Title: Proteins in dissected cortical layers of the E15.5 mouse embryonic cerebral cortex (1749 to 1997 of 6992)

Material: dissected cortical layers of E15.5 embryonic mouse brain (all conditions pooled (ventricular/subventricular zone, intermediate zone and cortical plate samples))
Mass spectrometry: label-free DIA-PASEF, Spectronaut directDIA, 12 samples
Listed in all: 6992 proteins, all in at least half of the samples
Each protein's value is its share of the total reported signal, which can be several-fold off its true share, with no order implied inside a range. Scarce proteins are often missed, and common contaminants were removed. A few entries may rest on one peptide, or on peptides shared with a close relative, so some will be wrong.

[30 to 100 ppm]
Abcd3, ATP-binding cassette sub-family D member 3
Abi2, Abl interactor 2
Acad8, Isobutyryl-CoA dehydrogenase, mitochondrial
Acp2, Lysosomal acid phosphatase
Ado, 2-aminoethanethiol dioxygenase
Agpat1, 1-acyl-sn-glycerol-3-phosphate acyltransferase
Ahsa2, Activator of 90 kDa heat shock protein ATPase homolog 2
Akt1s1, Proline-rich AKT1 substrate 1
Alad, Delta-aminolevulinic acid dehydratase
Aldh1l1, Cytosolic 10-formyltetrahydrofolate dehydrogenase
Amfr, E3 ubiquitin-protein ligase AMFR
Ampd2, AMP deaminase 2
Anxa6, Annexin A6
Ap3s1, AP-3 complex subunit sigma-1
Apoa1, Apolipoprotein A-I
Arfgap2, ADP-ribosylation factor GTPase-activating protein 2
Arid1a, AT-rich interactive domain-containing protein 1A
Arl8b, ADP-ribosylation factor-like protein 8B
Ash2l, Set1/Ash2 histone methyltransferase complex subunit ASH2
Asns, Asparagine synthetase [glutamine-hydrolyzing]
Asrgl1, Isoaspartyl peptidase/L-asparaginase
Atg3, Ubiquitin-like-conjugating enzyme ATG3
Atp6v1c1, V-type proton ATPase subunit C 1
Atxn7l3b, Ataxin-7-like protein 3B
Bag1, BAG family molecular chaperone regulator 1
Bag6, BCL2-associated athanogene 6
Bcl11a, BCL11 transcription factor A
Bin1, Myc box-dependent-interacting protein 1
Cacna2d1, Voltage-dependent calcium channel subunit alpha-2/delta-1
Cbfb, Core-binding factor subunit beta
Ccdc47, PAT complex subunit CCDC47
Cd200, OX-2 membrane glycoprotein
Cdc23, Cell division cycle protein 23 homolog
Cdk4, Cyclin-dependent kinase 4
Cept1, Choline/ethanolaminephosphotransferase 1
Cggbp1, CGG triplet repeat-binding protein 1
Chmp7, Charged multivesicular body protein 7
Chp1, Calcineurin B homologous protein 1
Cnpy3, Protein canopy homolog 3
Comt, Catechol O-methyltransferase
Cope, Coatomer subunit epsilon
Coro7, Coronin-7
Cpne3, Copine-3
Cracd, Capping protein-inhibiting regulator of actin dynamics
Crk, Adapter molecule crk
Cstf1, Cleavage stimulation factor subunit 1
Cul3, Cullin-3
Dctn6, Dynactin subunit 6
Dctpp1, dCTP pyrophosphatase 1
Desi1, Desumoylating isopeptidase 1
Dip2b, Disco-interacting protein 2 homolog B
Dis3, Exosome complex exonuclease RRP44
Dnmt1, DNA (cytosine-5)-methyltransferase 1
Dnph1, 5-hydroxymethyl-dUMP N-hydrolase
Dr1, Protein Dr1
Eci2, Enoyl-CoA delta isomerase 2
Ecpas, Proteasome adapter and scaffold protein ECM29
Eef1e1, Eukaryotic translation elongation factor 1 epsilon-1
Efl1, Elongation factor-like GTPase 1
Eif1, Eukaryotic translation initiation factor 1
Elmo2, Engulfment and cell motility protein 2
Emc6, ER membrane protein complex subunit 6
Epb41l2, Band 4.1-like protein 2
Epha3, Receptor protein-tyrosine kinase
Epha5, Receptor protein-tyrosine kinase
Erc1, ELKS/Rab6-interacting/CAST family member 1
Etfdh, Electron transfer flavoprotein-ubiquinone oxidoreductase, mitochondrial
Exoc2, Exocyst complex component 2
Exoc7, Exocyst complex component 7
Fam136a, Protein FAM136A
Fam171a2, Protein FAM171A2
Fbxl18, F-box and leucine-rich repeat protein 18
Fsd1l, FSD1-like protein
Fto, Alpha-ketoglutarate-dependent dioxygenase FTO
Fxr2, Fragile X mental retardation syndrome-related protein 2
Gmppb, Mannose-1-phosphate guanylyltransferase catalytic subunit beta
Gng10, Guanine nucleotide-binding protein G(I)/G(S)/G(O) subunit gamma-10
Gnl1, Guanine nucleotide-binding protein-like 1
Gpc1, Glypican-1
Gphn, Gephyrin
Gpsm1, G-protein-signaling modulator 1
Grpel1, GrpE protein homolog 1, mitochondrial
Gsr, Glutathione reductase, mitochondrial
Gtf2b, Transcription initiation factor IIB
Gtf2f2, General transcription factor IIF subunit 2
Gtpbp1, GTP-binding protein 1
Hdgfl3, Hepatoma-derived growth factor-related protein 3
Heatr3, HEAT repeat-containing protein 3
Hip1, Huntingtin-interacting protein 1
Hk2, Hexokinase-2
Hm13, Signal peptide peptidase
Hnrnpul1, Heterogeneous nuclear ribonucleoprotein U-like protein 1
Hprt1, Hypoxanthine-guanine phosphoribosyltransferase
Hsbp1, Heat shock factor-binding protein 1
Iars2, Isoleucine--tRNA ligase, mitochondrial
Igkc, Immunoglobulin kappa constant
Isoc1, Isochorismatase domain-containing protein 1
Isoc2a, Isochorismatase domain-containing protein 2A
Isyna1, Inositol-3-phosphate synthase 1
Kif17, Kinesin-like protein KIF17
Kif1a, Kinesin-like protein KIF1A
Klc2, Kinesin light chain
Lamtor1, Ragulator complex protein LAMTOR1
Lamtor4, Ragulator complex protein LAMTOR4
Lancl2, LanC-like protein 2
Ldah, Lipid droplet-associated hydrolase
Lig1, DNA ligase
Lrch2, Leucine-rich repeat and calponin homology domain-containing protein 2
Lrrc14, Leucine-rich repeat-containing protein 14
Mad2l1, Mitotic spindle assembly checkpoint protein MAD2A
Map1a, Microtubule-associated protein 1A
Map6, Microtubule-associated protein 6
Mapk8, Mitogen-activated protein kinase 8
Mccc1, Methylcrotonoyl-CoA carboxylase subunit alpha, mitochondrial
Mccc2, Methylcrotonoyl-CoA carboxylase beta chain, mitochondrial
Mdn1, Midasin
Mff, Mitochondrial fission factor
Micos13, MICOS complex subunit MIC13
Mipep, Mitochondrial intermediate peptidase
Mki67, Proliferation marker protein Ki-67
Mob1b/Mob1a, MOB kinase activator 1B
Mri1, Methylthioribose-1-phosphate isomerase
Mrpl28, Large ribosomal subunit protein bL28m
Mrpl45, Large ribosomal subunit protein mL45
Mta1, Metastasis-associated protein MTA1
Mtmr9, Myotubularin-related protein 9
Myo18a, Unconventional myosin-XVIIIa
Mzt1, Mitotic-spindle organizing protein 1
Naa10, N-alpha-acetyltransferase 10
Ncbp1, Nuclear cap-binding protein subunit 1
Nck2, Cytoplasmic protein NCK2
Ncoa5, Nuclear receptor coactivator 5
Ndufa5, NADH dehydrogenase [ubiquinone] 1 alpha subcomplex subunit 5
Ndufb4, NADH dehydrogenase [ubiquinone] 1 beta subcomplex subunit 4
Ndufb7, NADH dehydrogenase [ubiquinone] 1 beta subcomplex subunit 7
Nefm, Neurofilament medium polypeptide
Nenf, Neudesin
Nfu1, NFU1 iron-sulfur cluster scaffold homolog, mitochondrial
Nipsnap2, Glioblastoma amplified sequence
Nit1, Deaminated glutathione amidase
Nomo1, BOS complex subunit NOMO1
Nrcam, Neuronal cell adhesion molecule
Ntmt1, N-terminal Xaa-Pro-Lys N-methyltransferase 1
Nudt2, Bis(5'-nucleosyl)-tetraphosphatase [asymmetrical]
Nudt5, ADP-sugar pyrophosphatase
Nup160, Nuclear pore complex protein Nup160
Nup58, Nucleoporin p58/p45
Ociad1, OCIA domain-containing protein 1
Ogfr, Opioid growth factor receptor
Os9, Protein OS-9
Pccb, Propionyl-CoA carboxylase beta chain, mitochondrial
Pcmt1, Protein-L-isoaspartate(D-aspartate) O-methyltransferase
Pcyox1, Prenylcysteine oxidase 1
Pex19, Peroxisomal biogenesis factor 19
Pgp, Glycerol-3-phosphate phosphatase
Phc2, Polyhomeotic-like protein 2
Pitrm1, Presequence protease, mitochondrial
Plcg1, 1-phosphatidylinositol 4,5-bisphosphate phosphodiesterase gamma-1
Plppr1, Phospholipid phosphatase-related protein type 1
Plxna1, Plexin-A1
Plxna3, Plexin-A3
Plxnb2, Plexin-B2
Pmpca, Mitochondrial-processing peptidase subunit alpha
Pold2, DNA polymerase delta subunit 2
Polr2d, DNA-directed RNA polymerase II subunit RPB4
Polr2e, DNA-directed RNA polymerases I, II, and III subunit RPABC1
Ppil1, Peptidyl-prolyl cis-trans isomerase-like 1
Ppp1r18, Phostensin
Ppp2r5c, Serine/threonine-protein phosphatase 2A 56 kDa regulatory subunit gamma isoform
Prpf38b, Pre-mRNA-splicing factor 38B
Prpf4, U4/U6 small nuclear ribonucleoprotein Prp4
Prr36, Proline-rich 36
Prrc2a, Protein PRRC2A
Psmg1, Proteasome assembly chaperone 1
Ptpn1, Tyrosine-protein phosphatase non-receptor type 1
Ptprz1, Receptor-type tyrosine-protein phosphatase zeta
Pycr1, Pyrroline-5-carboxylate reductase 1, mitochondrial
Pym1, Partner of Y14 and mago
Rab23, Ras-related protein Rab-23
Rac3, Ras-related C3 botulinum toxin substrate 3
Rad21, Double-strand-break repair protein rad21 homolog
Ramac, RNA guanine-N7 methyltransferase activating subunit
Rassf2, Ras association domain-containing protein 2
Rbm10, RNA-binding protein 10
Rbm15, RNA-binding protein 15
Rbm42, RNA-binding protein 42
Rbm5, RNA-binding protein 5
Rer1, Protein RER1
Rhot1, Mitochondrial Rho GTPase 1
Rpl39, Large ribosomal subunit protein eL39
Rprd1a, Regulation of nuclear pre-mRNA domain-containing protein 1A
Rrs1, Ribosome biogenesis regulatory protein homolog
Rsu1, Ras suppressor protein 1
RtcA, RNA 3'-terminal phosphate cyclase
Rwdd1, RWD domain-containing protein 1
S100a6, Protein S100-A6
Saal1, Protein SAAL1
Sacm1l, Phosphatidylinositol-3-phosphatase SAC1
Sbds, Ribosome maturation protein SBDS
Sec13, Protein SEC13 homolog
Sec61b, Protein transport protein Sec61 subunit beta
Setdb1, Histone-lysine N-methyltransferase SETDB1
Slc35a4, Probable UDP-sugar transporter protein SLC35A4
Slc44a2, Choline transporter-like protein 2
Smad2, Mothers against decapentaplegic homolog 2
Smad4, Mothers against decapentaplegic homolog 4
Smarca1, SWI/SNF-related matrix-associated actin-dependent regulator of chromatin subfamily A member 1
Smarcd3, SWI/SNF-related matrix-associated actin-dependent regulator of chromatin subfamily D member 3
Sms, Spermine synthase
Snap29, Synaptosomal-associated protein 29
Snx2, Sorting nexin-2
Sorbs2, Sorbin and SH3 domain-containing protein 2
Sort1, Sortilin
Spast, Spastin
Srsf4, Serine/arginine-rich splicing factor 4
Ssbp1, Single-stranded DNA-binding protein, mitochondrial
Ssbp2, Single-stranded DNA-binding protein 2
Ssr4, Translocon-associated protein subunit delta
Strn3, Striatin-3
Stt3b, Dolichyl-diphosphooligosaccharide--protein glycosyltransferase subunit STT3B
Stx6, Syntaxin-6
Suclg1, Succinate--CoA ligase [ADP/GDP-forming] subunit alpha, mitochondrial
Suclg2, Succinate--CoA ligase [GDP-forming] subunit beta, mitochondrial
Supt4h1a/Supt4h1b, Transcription elongation factor SPT4-A
Svbp, Small vasohibin-binding protein
Tbc1d10b, TBC1 domain family member 10B
Tcof1, Treacle protein
Tdrd5, Tudor domain-containing protein 5
Thnsl1, Threonine synthase-like 1
Thoc2, THO complex subunit 2
Timm17b, Mitochondrial import inner membrane translocase subunit Tim17-B
Tle3, Transducin-like enhancer protein 3
Tm9sf4, Transmembrane 9 superfamily member 4
Tnik, Tnik protein
Tomm22, Mitochondrial import receptor subunit TOM22 homolog
Tor1aip1, Torsin-1A-interacting protein 1
Trip12, E3 ubiquitin-protein ligase TRIP12
Tspan6, Tetraspanin-6
Tsr2, Pre-rRNA-processing protein TSR2 homolog
Twf2, Twinfilin-2
Ubap2l, Ubiquitin-associated protein 2-like
Ube2r2, Ubiquitin-conjugating enzyme E2 R2
Ublcp1, Ubiquitin-like domain-containing CTD phosphatase 1
Vapb, Vesicle-associated membrane protein-associated protein B
Vps25, Vacuolar protein-sorting-associated protein 25
Wdr82, WD repeat-containing protein 82
Xpo7, Exportin-7
Yipf5, Protein YIPF5
Zpr1, Zinc finger protein ZPR1